Title: Androstenediol disulfate

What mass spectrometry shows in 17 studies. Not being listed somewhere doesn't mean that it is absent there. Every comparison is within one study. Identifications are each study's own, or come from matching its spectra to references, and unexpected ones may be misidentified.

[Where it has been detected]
  blood plasma (Homo sapiens)	11 studies
  blood serum (Homo sapiens)	3 studies
  urine (Homo sapiens)	3 studies
  feces (Homo sapiens)	2 studies
  blood serum (Homo sapiens with Plasmodium falciparum)	1 study
  cerebrospinal fluid (Homo sapiens)	1 study
  feces (microbial community with Homo sapiens)	1 study